**Homo sapiens FBXL16 (F-box/LRR-repeat protein 16)**

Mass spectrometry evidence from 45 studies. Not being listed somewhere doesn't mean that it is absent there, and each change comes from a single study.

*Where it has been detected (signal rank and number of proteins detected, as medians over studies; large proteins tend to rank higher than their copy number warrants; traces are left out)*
dentate gyrus — #1500 of 4900 (1 study)
premotor cortex — #1300 of 3700 (1 study)
frontal cortex — #1500 of 3900 (4 studies, 1300 to 2500)
CA1 region of hippocampus — #1800 of 5300 (1 study)
perirhinal cortex — #1800 of 4900 (1 study)
white matter — #1900 of 5200 (2 studies, 1800 to 1900)
cerebral cortex — #1900 of 5500 (5 studies, 1400 to 2000)
entorhinal cortex — #1800 of 4800 (1 study)
prefrontal cortex — #2600 of 8500 (1 study)
temporal cortex — #1900 of 4800 (2 studies, 1800 to 2000)
substantia nigra — #2000 of 5000 (2 studies, 1700 to 2300)
iPSC-derived dopaminergic neurons — #2900 of 8800 (1 study)
brain — #2400 of 4900 (4 studies, 1100 to 3400)
dorsolateral prefrontal cortex — #1800 of 2800 (1 study)
temporal lobe — #2100 of 3800 (1 study)
hippocampus — #2300 of 4200 (3 studies, 1900 to 2700)
occipital cortex — #2400 of 3800 (1 study)
parietal cortex — #2400 of 3700 (1 study)
HEK293 Flp-In cells — #3600 of 8400 (1 study)
cerebellum — #2500 of 3800 (1 study)
iPSC-derived neurons — #3700 of 6900 (3 studies, 2900 to 4000)
induced neurons — #4500 of 7600 (3 studies, 2600 to 6300)
Flp-In 293 cells — #5000 of 7700 (1 study)
MIA PaCa-2 cells — #6000 of 8600 (1 study)

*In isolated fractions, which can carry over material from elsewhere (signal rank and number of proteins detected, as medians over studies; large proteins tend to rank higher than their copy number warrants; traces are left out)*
angular gyrus, sarkosyl-insoluble fraction — #2200 of 7500 (1 study)

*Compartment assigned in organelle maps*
cytosol, including cytoskeleton — MCF7 cells
cytosol — iNeurons

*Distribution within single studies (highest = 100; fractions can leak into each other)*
MCF7 cells 100, LCC2 cells 94, HCC1954 cells 68, BT-549 cells 50, down to HCC1569 cells 29
MCF7 cells 100, MDA-MB-157 cells 95, BT-20 cells 62, SUM149PT cells 30, down to HCC38 cells 13

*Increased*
10-week cortical organoids differentiated from human induced pluripotent stem cells vs human induced pluripotent stem cells (UCLiOO017-A-1 line); cortical organoids (IDMA medium) vs undifferentiated iPSCs: quantified only in IDMA organoid (n=3)
human neural stem cells differentiated in culture for 14 days vs human neural stem cells in culture; 14 days of differentiation (PBS) vs undifferentiated: quantified only in PBS (n=3)
human hiPSC-derived Ngn2-induced neurons vs human hiPSCs; Ngn2-induced neurons (18 days) vs hiPSCs: 3.3-fold (n=2)
H9 human embryonic stem cells differentiating into induced neurons by NGN2 induction; day 1 vs day 0 of neuronal differentiation: 3.6-fold (n=2)
H9 human embryonic stem cells differentiating into induced neurons by NGN2 induction; day 2 vs day 0 of neuronal differentiation: 4.8-fold (n=2)
H9 human embryonic stem cells differentiating into induced neurons by NGN2 induction; day 4 vs day 0 of neuronal differentiation: 3.1-fold (n=2)
H9 human embryonic stem cells differentiating into induced neurons by NGN2 induction; day 6 vs day 0 of neuronal differentiation: 6.1-fold (n=2); this study has 3 more such comparisons
human iPSC-derived cells carrying doxycycline-inducible NGN2, cultured feeder-free; day 7 of neuronal induction vs undifferentiated iPSCs: quantified only in Day 7 neurons (n=3)
human iPSC-derived cells carrying doxycycline-inducible NGN2, cultured feeder-free; day 14 of neuronal induction vs undifferentiated iPSCs: quantified only in Day 14 neurons (n=3)
human KOLF2.1J iPSCs differentiated into neurons in culture; day 3 of neuronal differentiation vs undifferentiated iPSCs: 3.1-fold (n=5)
human KOLF2.1J iPSCs differentiated into neurons in culture; day 7 of neuronal differentiation vs undifferentiated iPSCs: 9.8-fold (n=5)
human KOLF2.1J iPSCs differentiated into neurons in culture; day 10 of neuronal differentiation vs undifferentiated iPSCs: 18-fold (n=5)
human KOLF2.1J iPSCs differentiated into neurons in culture; day 14 of neuronal differentiation vs undifferentiated iPSCs: 17-fold (n=5); this study has 2 more such comparisons
human MCF7 breast cancer cells; long-term estrogen deprivation vs parental regular medium: 2.2-fold (n=3)
human NB1 neuroblastoma cells; ALKAL2 with lorlatinib vs ALKAL2 alone, 24 h: 1.5-fold (n=2)

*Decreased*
brain microvessels isolated from post-mortem human cortex; development group (neonates and infants) vs children and adults: 4.3-fold (n=10)
cultured human cells; covalent PIN1 inhibitor CL41 vs DMSO: 1.3-fold (n=2)
human HCT-116 colon cancer cells; CB039 (24 h) vs DMSO: 2.5-fold (n=4)

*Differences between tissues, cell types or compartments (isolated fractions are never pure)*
cortical brain tissue of healthy adult humans; isolated cerebral vessels vs bulk cortical tissue: 6.5-fold lower (n=4)